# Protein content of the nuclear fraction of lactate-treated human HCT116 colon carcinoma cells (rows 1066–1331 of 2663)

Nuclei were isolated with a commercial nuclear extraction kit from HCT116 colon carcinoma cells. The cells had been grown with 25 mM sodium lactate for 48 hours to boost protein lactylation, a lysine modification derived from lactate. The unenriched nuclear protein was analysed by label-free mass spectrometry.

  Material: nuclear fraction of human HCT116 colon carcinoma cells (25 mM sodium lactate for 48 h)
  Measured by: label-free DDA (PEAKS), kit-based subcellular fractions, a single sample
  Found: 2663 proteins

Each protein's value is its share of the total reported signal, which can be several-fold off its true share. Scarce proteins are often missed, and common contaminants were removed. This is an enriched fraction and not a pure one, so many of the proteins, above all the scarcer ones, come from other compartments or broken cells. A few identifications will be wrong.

rank,gene_name,protein_name,abundance (ppm)
1066,MORF4L1,Mortality factor 4-like protein 1,53
1067,NCBP2,Nuclear cap-binding protein subunit 2,53
1068,NDUFS5,NADH dehydrogenase [ubiquinone] iron-sulfur protein 5,52
1069,SLC25A4,ADP/ATP translocase 1,52
1070,RER1,Protein RER1,51
1071,ERMP1,Endoplasmic reticulum metallopeptidase 1,51
1072,SCAF4,SR-related and CTD-associated factor 4,51
1073,SAP30BP,SAP30-binding protein,51
1074,FNDC3A,Fibronectin type-III domain-containing protein 3A,51
1075,PCBP3,Poly(rC)-binding protein 3,51
1076,COPA,Coatomer subunit alpha,51
1077,EXOSC9,Exosome complex component RRP45,51
1078,STAU1,Double-stranded RNA-binding protein Staufen homolog 1,51
1079,JUND,Transcription factor JunD,51
1080,DIMT1,Dimethyladenosine transferase,50
1081,VCP,Transitional endoplasmic reticulum ATPase,50
1082,NDUFA6,NADH dehydrogenase [ubiquinone] 1 alpha subcomplex subunit 6,50
1083,MBOAT7,Membrane-bound acylglycerophosphatidylinositol O-acyltransferase MBOAT7,50
1084,INTS6,Integrator complex subunit 6,50
1085,RBFOX2,RNA binding protein fox-1 homolog 2,50
1086,NFXL1,NF-X1-type zinc finger protein NFXL1,49
1087,RALA,Ras-related protein Ral-A,49
1088,BRD1,Bromodomain-containing protein 1,49
1089,NDUFB5,"NADH dehydrogenase [ubiquinone] 1 beta subcomplex subunit 5, mitochondrial",49
1090,PDIA6,Protein disulfide-isomerase A6,49
1091,CWC27,Spliceosome-associated protein CWC27 homolog,49
1092,NR2F1,COUP transcription factor 1,49
1093,SUPT5H,Transcription elongation factor SPT5,49
1094,YWHAE,14-3-3 protein epsilon,49
1095,DPM1,Dolichol-phosphate mannosyltransferase subunit 1,49
1096,NDUFB8,"NADH dehydrogenase [ubiquinone] 1 beta subcomplex subunit 8, mitochondrial",49
1097,CTDSPL2,CTD small phosphatase-like protein 2,48
1098,DLD,"Dihydrolipoyl dehydrogenase, mitochondrial",48
1099,PWP1,Periodic tryptophan protein 1 homolog,48
1100,URB2,Unhealthy ribosome biogenesis protein 2 homolog,48
1101,TRMT1L,tRNA (guanine(27)-N(2))-dimethyltransferase,48
1102,RSRC1,Serine/Arginine-related protein 53,48
1103,DHCR7,7-dehydrocholesterol reductase,48
1104,EHMT1,Histone-lysine N-methyltransferase EHMT1,48
1105,GLUD1,"Glutamate dehydrogenase 1, mitochondrial",48
1106,NCLN,BOS complex subunit NCLN,48
1107,DYSF,Dysferlin,47
1108,CSNK1E,Casein kinase I isoform epsilon,47
1109,TIMM13,Mitochondrial import inner membrane translocase subunit Tim13,47
1110,SPOUT1,28S rRNA (uridine-N(3))-methyltransferase,47
1111,KDM2A,Lysine-specific demethylase 2A,47
1112,EED,Polycomb protein EED,47
1113,CDC73,Parafibromin,47
1114,SEPTIN7,Septin-7,47
1115,SIX4,Homeobox protein SIX4,47
1116,SAE1,SUMO-activating enzyme subunit 1,46
1117,RPS27,Small ribosomal subunit protein eS27,46
1118,USP7,Ubiquitin carboxyl-terminal hydrolase 7,46
1119,EIF5A,Eukaryotic translation initiation factor 5A-1,46
1120,CLK3,Dual specificity protein kinase CLK3,46
1121,RECQL,ATP-dependent DNA helicase Q1,46
1122,RPS19BP1,Active regulator of SIRT1,46
1123,GLE1,mRNA export factor GLE1,45
1124,CTNNBL1,Beta-catenin-like protein 1,45
1125,SLC16A1,Monocarboxylate transporter 1,45
1126,DBT,"Lipoamide acyltransferase component of branched-chain alpha-keto acid dehydrogenase complex, mitochondrial",45
1127,EXOSC6,Exosome complex component MTR3,45
1128,PPM1D,Protein phosphatase 1D,45
1129,GRSF1,G-rich sequence factor 1,45
1130,DNM2,Dynamin-2,45
1131,STAG1,Cohesin subunit SA-1,44
1132,KPNA6,Importin subunit alpha-7,44
1133,NDUFS7,"NADH dehydrogenase [ubiquinone] iron-sulfur protein 7, mitochondrial",44
1134,PPP2CB,Serine/threonine-protein phosphatase 2A catalytic subunit beta isoform,44
1135,CAPZB,F-actin-capping protein subunit beta,44
1136,MED14,Mediator of RNA polymerase II transcription subunit 14,44
1137,DDX41,Probable ATP-dependent RNA helicase DDX41,44
1138,SYT1,Synaptotagmin-1,44
1139,RRP36,Ribosomal RNA processing protein 36 homolog,44
1140,MAGOH,Protein mago nashi homolog,44
1141,CLPB,Mitochondrial disaggregase,43
1142,MRPL45,Large ribosomal subunit protein mL45,43
1143,CSNK2A2,Casein kinase II subunit alpha',43
1144,SMN1,Survival motor neuron protein,43
1145,SFSWAP,"Splicing factor, suppressor of white-apricot homolog",43
1146,RBM7,RNA-binding protein 7,43
1147,FAM98B,Protein FAM98B,42
1148,AFG2A,ATPase family gene 2 protein homolog A,42
1149,YY1,Transcriptional repressor protein YY1,42
1150,DLST,"Dihydrolipoyllysine-residue succinyltransferase component of 2-oxoglutarate dehydrogenase complex, mitochondrial",42
1151,RPRD1B,Regulation of nuclear pre-mRNA domain-containing protein 1B,42
1152,INTS4,Integrator complex subunit 4,42
1153,NDUFAF2,NADH dehydrogenase [ubiquinone] 1 alpha subcomplex assembly factor 2,42
1154,FXR1,RNA-binding protein FXR1,42
1155,RO60,RNA-binding protein RO60,41
1156,POLR2D,DNA-directed RNA polymerase II subunit RPB4,41
1157,MRM3,"rRNA methyltransferase 3, mitochondrial",41
1158,UFL1,E3 UFM1-protein ligase 1,41
1159,ERCC3,General transcription and DNA repair factor IIH helicase/translocase subunit XPB,41
1160,RFC3,Replication factor C subunit 3,41
1161,NDUFB7,NADH dehydrogenase [ubiquinone] 1 beta subcomplex subunit 7,40
1162,TRAP1,"Heat shock protein 75 kDa, mitochondrial",40
1163,PTPMT1,Phosphatidylglycerophosphatase and protein-tyrosine phosphatase 1,40
1164,NOSIP,Nitric oxide synthase-interacting protein,40
1165,EXOSC1,Exosome complex component CSL4,40
1166,CHMP4B,Charged multivesicular body protein 4b,40
1167,HSPG2,Basement membrane-specific heparan sulfate proteoglycan core protein,40
1168,CDK12,Cyclin-dependent kinase 12,39
1169,POLR3E,DNA-directed RNA polymerase III subunit RPC5,39
1170,MED1,Mediator of RNA polymerase II transcription subunit 1,39
1171,THOC7,THO complex subunit 7,39
1172,CAPN1,Calpain-1 catalytic subunit,39
1173,RBM26,RNA-binding protein 26,39
1174,SEC62,Translocation protein SEC62,39
1175,L3MBTL3,Lethal(3)malignant brain tumor-like protein 3,39
1176,TMEM33,Transmembrane protein 33,38
1177,TOMM22,Mitochondrial import receptor subunit TOM22 homolog,38
1178,ARPC1B,Actin-related protein 2/3 complex subunit 1B,38
1179,TBP,TATA-box-binding protein,38
1180,CAPZA1,F-actin-capping protein subunit alpha-1,38
1181,GEMIN5,Gem-associated protein 5,38
1182,ZMAT2,Zinc finger matrin-type protein 2,38
1183,RAB5C,Ras-related protein Rab-5C,38
1184,SLU7,Pre-mRNA-splicing factor SLU7,38
1185,CFAP20,Cilia- and flagella-associated protein 20,38
1186,ADD1,Alpha-adducin,38
1187,NDUFB1,NADH dehydrogenase [ubiquinone] 1 beta subcomplex subunit 1,37
1188,ZNF148,Zinc finger protein 148,37
1189,INTS2,Integrator complex subunit 2,37
1190,PUM1,Pumilio homolog 1,37
1191,XPNPEP3,Xaa-Pro aminopeptidase 3,37
1192,ACAD9,"Complex I assembly factor ACAD9, mitochondrial",37
1193,GDF15,Growth/differentiation factor 15,37
1194,DDX55,ATP-dependent RNA helicase DDX55,37
1195,HLA-C,"HLA class I histocompatibility antigen, C alpha chain",36
1196,SLC2A1,"Solute carrier family 2, facilitated glucose transporter member 1",36
1197,PDHB,"Pyruvate dehydrogenase E1 component subunit beta, mitochondrial",36
1198,TFCP2,Alpha-globin transcription factor CP2,36
1199,NT5E,5'-nucleotidase,36
1200,MTCH2,Mitochondrial carrier homolog 2,36
1201,RRP8,Ribosomal RNA-processing protein 8,36
1202,TPX2,Targeting protein for Xklp2,36
1203,PDHA1,"Pyruvate dehydrogenase E1 component subunit alpha, somatic form, mitochondrial",36
1204,COIL,Coilin,36
1205,NDUFA3,NADH dehydrogenase [ubiquinone] 1 alpha subcomplex subunit 3,36
1206,MED24,Mediator of RNA polymerase II transcription subunit 24,36
1207,LUC7L,Putative RNA-binding protein Luc7-like 1,36
1208,MTCH1,Mitochondrial carrier homolog 1,36
1209,PINX1,PIN2/TERF1-interacting telomerase inhibitor 1,36
1210,ZCCHC9,Zinc finger CCHC domain-containing protein 9,36
1211,POLR2H,"DNA-directed RNA polymerases I, II, and III subunit RPABC3",36
1212,NCKAP1,Nck-associated protein 1,36
1213,VKORC1,Vitamin K epoxide reductase complex subunit 1,35
1214,PPP1R9B,Neurabin-2,35
1215,NDUFA4,Cytochrome c oxidase subunit NDUFA4,35
1216,GLIPR2,Golgi-associated plant pathogenesis-related protein 1,35
1217,SPCS1,Signal peptidase complex subunit 1,35
1218,MRPS27,Small ribosomal subunit protein mS27,35
1219,NIPSNAP1,Protein NipSnap homolog 1,35
1220,WIZ,Protein Wiz,35
1221,AGPAT5,1-acyl-sn-glycerol-3-phosphate acyltransferase epsilon,35
1222,TBL2,Transducin beta-like protein 2,35
1223,SUGP1,SURP and G-patch domain-containing protein 1,35
1224,CNTRL,Centriolin,35
1225,PRDX2,Peroxiredoxin-2,34
1226,RBBP7,Histone-binding protein RBBP7,34
1227,KARS1,Lysine--tRNA ligase,34
1228,FKBP3,Peptidyl-prolyl cis-trans isomerase FKBP3,34
1229,BCL7C,B-cell CLL/lymphoma 7 protein family member C,34
1230,HDLBP,Vigilin,34
1231,POLR2G,DNA-directed RNA polymerase II subunit RPB7,34
1232,MAGOHB,Protein mago nashi homolog 2,34
1233,EMC7,Endoplasmic reticulum membrane protein complex subunit 7,34
1234,TAF6,Transcription initiation factor TFIID subunit 6,34
1235,ARL6IP5,PRA1 family protein 3,34
1236,LIN7C,Protein lin-7 homolog C,33
1237,RREB1,Ras-responsive element-binding protein 1,33
1238,CDH3,Cadherin-3,33
1239,TENT4B,Terminal nucleotidyltransferase 4B,33
1240,TCF25,Ribosome quality control complex subunit TCF25,33
1241,DNAJB11,DnaJ homolog subfamily B member 11,33
1242,SCAF1,"Splicing factor, arginine/serine-rich 19",33
1243,FAR1,Fatty acyl-CoA reductase 1,33
1244,TFB2M,"Dimethyladenosine transferase 2, mitochondrial",33
1245,INTS7,Integrator complex subunit 7,33
1246,CCNK,Cyclin-K,33
1247,TIA1,Cytotoxic granule associated RNA binding protein TIA1,33
1248,MCTS1,Malignant T-cell-amplified sequence 1,32
1249,GHITM,Growth hormone-inducible transmembrane protein,32
1250,IKBIP,Inhibitor of nuclear factor kappa-B kinase-interacting protein,32
1251,TMOD3,Tropomodulin-3,32
1252,CPNE7,Copine-7,32
1253,LARP7,La-related protein 7,32
1254,EPRS1,Bifunctional glutamate/proline--tRNA ligase,32
1255,GSTP1,Glutathione S-transferase P,32
1256,PHF2,Lysine-specific demethylase PHF2,32
1257,RPP30,Ribonuclease P protein subunit p30,32
1258,CAMK2G,Calcium/calmodulin-dependent protein kinase type II subunit gamma,32
1259,DDRGK1,DDRGK domain-containing protein 1,32
1260,ATP1B1,Sodium/potassium-transporting ATPase subunit beta-1,32
1261,WNT16,Protein Wnt-16,31
1262,POLR1A,DNA-directed RNA polymerase I subunit RPA1,31
1263,SDAD1,Protein SDA1 homolog,31
1264,PCID2,PCI domain-containing protein 2,31
1265,SET,Protein SET,31
1266,EHD4,EH domain-containing protein 4,31
1267,ACOT9,"Acyl-coenzyme A thioesterase 9, mitochondrial",31
1268,TAF5,Transcription initiation factor TFIID subunit 5,31
1269,ADAM10,Disintegrin and metalloproteinase domain-containing protein 10,31
1270,NSD3,Histone-lysine N-methyltransferase NSD3,31
1271,MGME1,Mitochondrial genome maintenance exonuclease 1,31
1272,DNTTIP1,Deoxynucleotidyltransferase terminal-interacting protein 1,31
1273,GOLGB1,Golgin subfamily B member 1,31
1274,FYTTD1,UAP56-interacting factor,30
1275,GATAD2A,Transcriptional repressor p66-alpha,30
1276,RMDN1,Regulator of microtubule dynamics protein 1,30
1277,APOBEC3B,DNA dC->dU-editing enzyme APOBEC-3B,30
1278,SEC63,Translocation protein SEC63 homolog,30
1279,TMED7,Transmembrane emp24 domain-containing protein 7,30
1280,LRIF1,Ligand-dependent nuclear receptor-interacting factor 1,30
1281,SCD,Stearoyl-CoA desaturase,30
1282,RAB1A,Ras-related protein Rab-1A,30
1283,P4HA1,Prolyl 4-hydroxylase subunit alpha-1,30
1284,COQ8A,"Atypical kinase COQ8A, mitochondrial",30
1285,DNMT3A,DNA (cytosine-5)-methyltransferase 3A,30
1286,RAB7A,Ras-related protein Rab-7a,30
1287,DGCR8,Microprocessor complex subunit DGCR8,30
1288,SCAF11,Protein SCAF11,30
1289,PRORP,Mitochondrial ribonuclease P catalytic subunit,30
1290,SP1,Transcription factor Sp1,29
1291,MSN,Moesin,29
1292,MCM3,DNA replication licensing factor MCM3,29
1293,ME2,"NAD-dependent malic enzyme, mitochondrial",29
1294,RCOR1,REST corepressor 1,29
1295,PRKRA,Interferon-inducible double-stranded RNA-dependent protein kinase activator A,29
1296,USP3,Ubiquitin carboxyl-terminal hydrolase 3,29
1297,RARS1,"Arginine--tRNA ligase, cytoplasmic",29
1298,ARID2,AT-rich interactive domain-containing protein 2,29
1299,SPIN1,Spindlin-1,29
1300,MED15,Mediator of RNA polymerase II transcription subunit 15,28
1301,ATP5ME,"ATP synthase F(0) complex subunit e, mitochondrial",28
1302,RBM15B,Putative RNA-binding protein 15B,28
1303,OCIAD2,OCIA domain-containing protein 2,28
1304,INTS14,Integrator complex subunit 14,28
1305,HLA-A,"HLA class I histocompatibility antigen, A alpha chain",28
1306,DARS1,"Aspartate--tRNA ligase, cytoplasmic",28
1307,DARS2,"Aspartate--tRNA ligase, mitochondrial",28
1308,ZMYM4,Zinc finger MYM-type protein 4,28
1309,ZNF787,Zinc finger protein 787,28
1310,KRAS,GTPase KRas,28
1311,DMAP1,DNA methyltransferase 1-associated protein 1,27
1312,INTS5,Integrator complex subunit 5,27
1313,POLR1E,DNA-directed RNA polymerase I subunit RPA49,27
1314,NSD2,Histone-lysine N-methyltransferase NSD2,27
1315,ERGIC1,Endoplasmic reticulum-Golgi intermediate compartment protein 1,27
1316,PSMC2,26S proteasome regulatory subunit 7,27
1317,BRD7,Bromodomain-containing protein 7,27
1318,SNRNP27,U4/U6.U5 small nuclear ribonucleoprotein 27 kDa protein,27
1319,ERLIN2,Erlin-2,27
1320,RACGAP1,Rac GTPase-activating protein 1,27
1321,PURA,Transcriptional activator protein Pur-alpha,27
1322,WTAP,Pre-mRNA-splicing regulator WTAP,27
1323,DRAP1,Dr1-associated corepressor,27
1324,GNG5,Guanine nucleotide-binding protein G(I)/G(S)/G(O) subunit gamma-5,27
1325,ABHD10,"Palmitoyl-protein thioesterase ABHD10, mitochondrial",27
1326,GDAP1,Ganglioside-induced differentiation-associated protein 1,27
1327,KPNA3,Importin subunit alpha-4,27
1328,POLR2E,"DNA-directed RNA polymerases I, II, and III subunit RPABC1",27
1329,EPB41,Protein 4.1,27
1330,TUBB4B,Tubulin beta-4B chain,27
1331,SPEN,Msx2-interacting protein,27